## Leucine-specific-binding protein (livK), Escherichia coli

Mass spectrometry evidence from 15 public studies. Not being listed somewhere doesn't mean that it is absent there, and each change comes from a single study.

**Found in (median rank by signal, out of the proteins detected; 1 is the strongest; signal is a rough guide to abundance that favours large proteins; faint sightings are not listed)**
  biofilm; rank 1300 of 2400 (1 study)
  cultured cells (Escherichia coli with Escherichia virus T7); rank 1400 of 2700 (1 study)

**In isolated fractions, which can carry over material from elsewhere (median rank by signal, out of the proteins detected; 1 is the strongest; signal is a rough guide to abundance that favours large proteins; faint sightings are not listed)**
  culture medium (Escherichia phage lambda with Escherichia coli); rank 99 of 1500 (1 study)
  cultured cells, insoluble fraction; rank 120 of 2100 (1 study)
  cultured cells, soluble fraction; rank 150 of 2100 (1 study)

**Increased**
  Escherichia coli K-12 MG1655 cells grown in MOPS glucose minimal medium; aerobic vs anaerobic growth, wild type: 1.8× (n=3)
  Escherichia coli K-12 cultures grown in LB; carbon starvation (4 h in M9 salts without carbon) vs exponential growth in LB: 170× (n=2)
  Escherichia coli MG1655 cultures grown to mid-log phase; relA spoT double mutant vs wild type: 14× (n=3)
  Escherichia coli K-12 MG1655 cells grown in Gutnick minimal medium and nitrogen-starved for 24 h; hfq deletion vs wild type: 1.6× (n=3)
  engineered formatotrophic Escherichia coli K4 strains carrying the mevalonate pathway plasmid; K4M* strain vs K4e parental strain, during mevalonate production: 1.6× (n=4)
  engineered formatotrophic Escherichia coli K4 strains; K4M* strain vs K4e parental strain: 2.7× (n=3)
  engineered formatotrophic Escherichia coli K4 strains; evolved K4Me1 vs K4e parental strain: 2.9× (n=3)
  engineered formatotrophic Escherichia coli K4 strains; evolved K4Me2 vs K4e parental strain: 2.6× (n=3)
  engineered E. coli strain MX203 cultures; 0.05 mM IPTG vs no IPTG, phaB plasmid: 1.9× (n=3)
  engineered E. coli strain MX203 cultures; 0.5 mM IPTG vs no IPTG, phaB plasmid: 1.7× (n=3)
  human SNU-C5 colorectal cancer cells; EPEC-0 infection (2 h) vs uninfected: 4.3× (n=2)
  human SNU-C5 colorectal cancer cells; EPEC-1 infection (2 h) vs uninfected: 23× (n=2)
  human SNU-C5 colorectal cancer cells; EPEC-2 infection (2 h) vs uninfected: 13× (n=2)
  human SNU-C5 colorectal cancer cells; EPEC-1 TirAA infection (2 h) vs uninfected: 30× (n=2)

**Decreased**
  Escherichia coli K-12 cells; norvaline added vs no addition, editing-deficient IleRS with clpB deletion: 3× (n=4)
  Escherichia coli K-12 cells; norvaline added vs no addition, editing-deficient IleRS: 3.1× (n=4)
  uropathogenic Escherichia coli CFT073 cells grown in MOPS glucose minimal medium; fur deletion vs wild type, anaerobic growth: 1.7× (n=3)
  uropathogenic Escherichia coli CFT073 cells grown in MOPS glucose minimal medium; fur ryhB double deletion vs wild type, aerobic growth: 1.7× (n=3)
  Escherichia coli K-12 DH5α cells grown in M9LB medium; exponential phase vs lag phase: 1.4× (n=3)
  Escherichia coli K-12 DH5α cells grown in M9LB medium; early stationary phase vs exponential phase: 1.5× (n=3)
  Escherichia coli BW25113 cells grown in M9 minimal medium; argR deletion vs wild type, both in glucose plus L-arginine: 1.8× (n=3)
  Escherichia coli BW25113 cells grown in M9 minimal medium; glucose plus casamino acids vs glucose only, wild type: 16× (n=3)
  Escherichia coli BW25113 cells grown in M9 minimal medium; glucose plus casamino acids vs glucose only, argR deletion: quantified only in argR glucose (n=3)
  Escherichia coli cells grown in M9 minimal medium; glucose plus casamino acids vs glucose only, strain LY177: 42× (n=3)
  Escherichia coli BW25113 cells grown in Mueller Hinton broth, exponential phase; tolC ybjP double deletion vs wild type, exponential phase: 2.8× (n=3)
  Escherichia coli BW25113 cells grown in Mueller Hinton broth, stationary phase; tolC ybjP double deletion vs wild type, stationary phase: 3× (n=3)
  soluble fraction of E. coli delta metC cells grown in minimal medium to stationary phase; Resc4 expression vs natural metC expression: 3.4× (n=3)